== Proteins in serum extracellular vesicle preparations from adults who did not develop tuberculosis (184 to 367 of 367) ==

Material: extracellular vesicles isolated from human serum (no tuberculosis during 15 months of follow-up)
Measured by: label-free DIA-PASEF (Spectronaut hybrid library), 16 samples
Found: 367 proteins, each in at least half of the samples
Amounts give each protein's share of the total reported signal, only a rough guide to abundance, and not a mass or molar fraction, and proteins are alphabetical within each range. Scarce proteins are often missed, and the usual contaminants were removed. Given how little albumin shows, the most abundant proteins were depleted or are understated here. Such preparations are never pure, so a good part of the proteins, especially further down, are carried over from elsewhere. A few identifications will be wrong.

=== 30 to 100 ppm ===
Gene	Accession	Protein name	Annotated in
ALDOA	P04075	Fructose-bisphosphate aldolase A	cytoplasm and myofibril
ALDOB	P05062	Fructose-bisphosphate aldolase B	cytoplasm and cytosol
APMAP	Q9HDC9	Adipocyte plasma membrane-associated protein	membrane
APOC1	P02654	Apolipoprotein C-I	secreted
APOC4	P55056	Apolipoprotein C-IV	secreted
ARG1	P05089	Arginase-1	cytoplasm and cytoplasmic granule
ATRN	O75882	Attractin	cell membrane and secreted
BCHE	P06276	Cholinesterase	secreted
CAT	P04040	Catalase	peroxisome
CD14	P08571	Monocyte differentiation antigen CD14	cell membrane and secreted
CDH13	P55290	Cadherin-13	cell membrane and cytoplasm
CETP	P11597	Cholesteryl ester transfer protein	secreted
CFHR1	Q03591	Complement factor H-related protein 1	secreted
CFHR5	Q9BXR6	Complement factor H-related protein 5	secreted
CHL1	O00533	Neural cell adhesion molecule L1-like protein	cell membrane and secreted
CLEC3B	P05452	Tetranectin	secreted
CNDP1	Q96KN2	Beta-Ala-His dipeptidase	secreted
COL6A3	P12111	Collagen alpha-3(VI) chain	secreted and extracellular space
CRP	P02741	C-reactive protein	secreted
CST3	P01034	Cystatin-C	secreted
ENO1	P06733	Alpha-enolase	cytoplasm and cell membrane
F11	P03951	Coagulation factor XI	secreted
F13B	P05160	Coagulation factor XIII B chain	secreted
F9	P00740	Coagulation factor IX	secreted
FCGBP	Q9Y6R7	IgGFc-binding protein	secreted
FCGR3A	P08637	Low affinity immunoglobulin gamma Fc region receptor III-A	cell membrane and secreted
GAPDH	P04406	Glyceraldehyde-3-phosphate dehydrogenase	cytoplasm and cytosol
GP1BA	P07359	Platelet glycoprotein Ib alpha chain	membrane
GP5	P40197	Platelet glycoprotein V	membrane
GPX3	P22352	Glutathione peroxidase 3	secreted
H2BC12/H2BC12L/H2BC5/…	O60814	Histone H2B type 1-K	nucleus and chromosome
HABP2	Q14520	Factor VII-activating protease	secreted
HGFAC	Q04756	Hepatocyte growth factor activator serine protease	secreted
HSP90B1	P14625	Endoplasmin	endoplasmic reticulum and sarcoplasmic reticulum lumen
IGHV1-69	P01742	Immunoglobulin heavy variable 1-69	secreted and cell membrane
IGHV2-26	A0A0B4J1V2	Immunoglobulin heavy variable 2-26	secreted and cell membrane
IGKV1-16	P04430	Immunoglobulin kappa variable 1-16	secreted and cell membrane
IGKV1-17	P01599	Immunoglobulin kappa variable 1-17	secreted and cell membrane
IGKV1-8	A0A0C4DH67	Immunoglobulin kappa variable 1-8	secreted and cell membrane
IGKV2D-29/IGKV2-29	A0A075B6S2	Immunoglobulin kappa variable 2D-29	secreted and cell membrane
IGLV4-60	A0A075B6I1	Immunoglobulin lambda variable 4-60	secreted and cell membrane
LBP	P18428	Lipopolysaccharide-binding protein	secreted and cytoplasmic granule membrane
LCP1	P13796	Plastin-2	cytoplasm and cytoskeleton
LYZ	P61626	Lysozyme C	secreted
MAN1A1	P33908	Mannosyl-oligosaccharide 1,2-alpha-mannosidase IA	Golgi
MASP1	P48740	Mannan-binding lectin serine protease 1	secreted
MBL2	P11226	Mannose-binding protein C	secreted
MENT	Q9BUN1	Protein MENT	secreted
NCAM1	P13591	Neural cell adhesion molecule 1	cell membrane and secreted
NID1	P14543	Nidogen-1	secreted and extracellular space
NID2	Q14112	Nidogen-2	secreted and extracellular space
NRP1	O14786	Neuropilin-1	secreted and mitochondrion
OLFM1	Q99784	Noelin	secreted and synapse
PLXDC2	Q6UX71	Plexin domain-containing protein 2	membrane
PON3	Q15166	Serum paraoxonase/lactonase 3	secreted and extracellular space
POSTN	Q15063	Periostin	Golgi and secreted
PRDX2	P32119	Peroxiredoxin-2	cytoplasm
PROZ	P22891	Vitamin K-dependent protein Z	secreted
PTPRF	P10586	Receptor-type tyrosine-protein phosphatase F	membrane
PTPRJ	Q12913	Receptor-type tyrosine-protein phosphatase eta	cell membrane and cell projection
QSOX1	O00391	Sulfhydryl oxidase 1	Golgi and secreted
SELL	P14151	L-selectin	cell membrane
SRGN	P10124	Serglycin	cytoplasmic granule and cytolytic granule
TGFBI	Q15582	Transforming growth factor-beta-induced protein ig-h3	secreted and extracellular space
TNC	P24821	Tenascin	secreted and extracellular space
UBB/UBC/RPS27A/…	P0CG47	Polyubiquitin-B	cytoplasm and nucleus
VASN	Q6EMK4	Vasorin	membrane and secreted
VCAM1	P19320	Vascular cell adhesion protein 1	cell membrane and secreted

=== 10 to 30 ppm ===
Gene	Protein id	Protein name	Annotated in
ABI3BP	Q7Z7G0	Target of Nesh-SH3	secreted
ACTN4	O43707	Alpha-actinin-4	nucleus and cytoplasm
ADAMTS13	Q76LX8	A disintegrin and metalloproteinase with thrombospondin motifs 13	secreted
ADAMTSL4	Q6UY14	ADAMTS-like protein 4	secreted and extracellular space
AHNAK	Q09666	Neuroblast differentiation-associated protein AHNAK	nucleus
ANGPTL3	Q9Y5C1	Angiopoietin-related protein 3	secreted and cell projection
ANXA2	P07355	Annexin A2	secreted and extracellular space
APLP2	Q06481	Amyloid beta precursor like protein 2	cell membrane and nucleus
APP	P05067	Amyloid-beta precursor protein	cell membrane and membrane
BPIFB1	Q8TDL5	BPI fold-containing family B member 1	secreted
BTD	P43251	Biotinidase	secreted and extracellular space
CA1	P00915	Carbonic anhydrase 1	cytoplasm
CALU	O43852	Calumenin	endoplasmic reticulum and Golgi
CDH1	P12830	Cadherin-1	cell junction and adherens junction
CFD	P00746	Complement factor D	secreted
CFL1	P23528	Cofilin-1	nucleus and cytoplasm
CILP2	Q8IUL8	Cartilage intermediate layer protein 2	secreted and extracellular space
CNTN1	Q12860	Contactin-1	cell membrane
CTSD	P07339	Cathepsin D	lysosome and melanosome
DBH	P09172	Dopamine beta-hydroxylase	cytoplasmic vesicle and secretory vesicle lumen
DSG2	Q14126	Desmoglein-2	cell membrane and cell junction
DSP	P15924	Desmoplakin	cell junction and desmosome
EEF1A1/EEF1A1P5	P68104	Elongation factor 1-alpha 1	cytoplasm and nucleus
ENPP2	Q13822	Autotaxin	secreted
EVPL	Q92817	Envoplakin	cell junction and desmosome
F13A1	P00488	Coagulation factor XIII A chain	cytoplasm and secreted
FABP5	Q01469	Fatty acid-binding protein 5	cytoplasm and nucleus
FCGR3B	O75015	Low affinity immunoglobulin gamma Fc region receptor III-B	cell membrane and secreted
FGB	P02675	Fibrinogen beta chain	secreted
FGG	P02679	Fibrinogen gamma chain	secreted
FLNA	P21333	Filamin-A	cytoplasm and cell cortex
FTL	P02792	Ferritin light chain	cytoplasmic vesicle and autophagosome
GGCT	O75223	Gamma-glutamylcyclotransferase	
GNPTG	Q9UJJ9	N-acetylglucosamine-1-phosphotransferase subunit gamma	secreted and Golgi
GSS	P48637	Glutathione synthetase	
H2AC4/H2AC11/H2AC7/…	P04908	Histone H2A type 1-B/E	nucleus and chromosome
H4C1	P62805	Histone H4	nucleus and chromosome
HLA-A	P04439	HLA class I histocompatibility antigen, A alpha chain	cell membrane and endoplasmic reticulum
HSPA1A/HSPA1B	P0DMV8	Heat shock 70 kDa protein 1A	cytoplasm and nucleus
HSPA2	P54652	Heat shock-related 70 kDa protein 2	cytoplasm and cytoskeleton
HSPG2	P98160	Basement membrane-specific heparan sulfate proteoglycan core protein	secreted and extracellular space
ICAM1	P05362	Intercellular adhesion molecule 1	membrane
IGKV1-39/IGKV1D-39	P01597	Immunoglobulin kappa variable 1-39	secreted and cell membrane
IGLV2-33	A0A075B6J2	Probable non-functional immunoglobulin lambda variable 2-33	secreted and cell membrane
IGLV6-57	P01721	Immunoglobulin lambda variable 6-57	secreted and cell membrane
LDHA	P00338	L-lactate dehydrogenase A chain	cytoplasm
LDHB	P07195	L-lactate dehydrogenase B chain	cytoplasm and mitochondrion
LTBP1	Q14766	Latent-transforming growth factor beta-binding protein 1	secreted and extracellular space
MAN2A1	Q16706	Alpha-mannosidase 2	Golgi
MCAM	P43121	Cell surface glycoprotein MUC18	membrane
MMP2	P08253	72 kDa type IV collagenase	secreted and extracellular space
MMP9	P14780	Matrix metalloproteinase-9	secreted and extracellular space
MMRN1	Q13201	Multimerin-1	secreted
MPO	P05164	Myeloperoxidase	lysosome
MSN	P26038	Moesin	cell membrane and cytoplasm
P4HB	P07237	Protein disulfide-isomerase	endoplasmic reticulum and melanosome
PCSK9	Q8NBP7	Proprotein convertase subtilisin/kexin type 9	cytoplasm and secreted
PCYOX1	Q9UHG3	Prenylcysteine oxidase 1	lysosome
PDIA3	P30101	Protein disulfide-isomerase A3	endoplasmic reticulum and melanosome
PEPD	P12955	Xaa-Pro dipeptidase	
PKM	P14618	Pyruvate kinase PKM	cytoplasm and nucleus
PLS3	P13797	Plastin-3	cytoplasm
PRDX1	Q06830	Peroxiredoxin-1	cytoplasm and melanosome
PROC	P04070	Vitamin K-dependent protein C	secreted and Golgi
PTPRS	Q13332	Receptor-type tyrosine-protein phosphatase S	cell membrane and cell projection
S100A9	P06702	Protein S100-A9	secreted and cytoplasm
SAA1	P0DJI8	Serum amyloid A-1 protein	secreted
SERPINA7	P05543	Thyroxine-binding globulin	secreted
SHBG	P04278	Sex hormone-binding globulin	secreted
SOD3	P08294	Extracellular superoxide dismutase [Cu-Zn]	secreted and extracellular space
SPARCL1	Q14515	SPARC-like protein 1	secreted and extracellular space
SPP2	Q13103	Secreted phosphoprotein 24	secreted
SSC5D	A1L4H1	Soluble scavenger receptor cysteine-rich domain-containing protein SSC5D	secreted and cytoplasm
TPM4	P67936	Tropomyosin alpha-4 chain	cytoplasm and cytoskeleton
TUBA1B/TUBA1A/TUBA1C	P68363	Tubulin alpha-1B chain	cytoplasm and cytoskeleton
TXN	P10599	Thioredoxin	nucleus and cytoplasm
VCL	P18206	Vinculin	cell membrane and cell junction
YWHAB	P31946	14-3-3 protein beta/alpha	cytoplasm and melanosome

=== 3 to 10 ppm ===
Gene	Accession	Protein name	Annotated in
ANPEP	P15144	Aminopeptidase N	cell membrane
ANTXR2	P58335	Anthrax toxin receptor 2	cell membrane and endoplasmic reticulum
ANXA1	P04083	Annexin A1	nucleus and cytoplasm
CALM1/CALM2/CALM3	P0DP23	Calmodulin-1	cytoplasm and cytoskeleton
CALR	P27797	Calreticulin	endoplasmic reticulum and cytoplasm
CD109	Q6YHK3	CD109 antigen	cell membrane
CKM	P06732	Creatine kinase M-type	cytoplasm
CORO1A	P31146	Coronin-1A	cytoplasm and cytoskeleton
DMKN	Q6E0U4	Dermokine	secreted
EZR	P15311	Ezrin	apical cell membrane and cell projection
GGH	Q92820	Gamma-glutamyl hydrolase	secreted and extracellular space
GLIPR2	Q9H4G4	Golgi-associated plant pathogenesis-related protein 1	Golgi
HLA-C	P10321	HLA class I histocompatibility antigen, C alpha chain	cell membrane and endoplasmic reticulum
HSP90AB1	P08238	Heat shock protein HSP 90-beta	cytoplasm and melanosome
HSPA8	P11142	Heat shock cognate 71 kDa protein	cytoplasm and melanosome
HSPB1	P04792	Heat shock protein beta-1	cytoplasm and nucleus
HYOU1	Q9Y4L1	Hypoxia up-regulated protein 1	endoplasmic reticulum
IGHV1-24	A0A0C4DH33	Immunoglobulin heavy variable 1-24	secreted and cell membrane
IGHV2-5	P01817	Immunoglobulin heavy variable 2-5	secreted and cell membrane
IGLV5-52	A0A0A0MRZ9	Immunoglobulin lambda variable 5-52	secreted and cell membrane
JUP	P14923	Junction plakoglobin	cell junction and adherens junction
KRT19	P08727	Keratin, type I cytoskeletal 19	
LGALS7	P47929	Galectin-7	cytoplasm and nucleus
LRP1	Q07954	Prolow-density lipoprotein receptor-related protein 1	cell membrane and membrane
LTF	P02788	Lactotransferrin	secreted and cytoplasmic granule
MYH9	P35579	Myosin-9	cytoplasm and cytoskeleton
PGK1	P00558	Phosphoglycerate kinase 1	cytoplasm and cytosol
PI16	Q6UXB8	Peptidase inhibitor 16	secreted
PPIA	P62937	Peptidyl-prolyl cis-trans isomerase A	cytoplasm and secreted
PSMA1	P25786	Proteasome subunit alpha type-1	cytoplasm and nucleus
S100A8	P05109	Protein S100-A8	secreted and cytoplasm
SH3BGRL3	Q9H299	SH3 domain-binding glutamic acid-rich-like protein 3	cytoplasm and cytosol
TKT	P29401	Transketolase	
TLN1	Q9Y490	Talin-1	cell projection and ruffle membrane
TPI1	P60174	Triosephosphate isomerase	cytoplasm
TUBB	P07437	Tubulin beta chain	cytoplasm and cytoskeleton
YWHAZ	P63104	14-3-3 protein zeta/delta	cytoplasm and melanosome

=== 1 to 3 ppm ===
Symbol	Protein id	Description	Annotated in
BLMH	Q13867	Bleomycin hydrolase	cytoplasm and cytoplasmic granule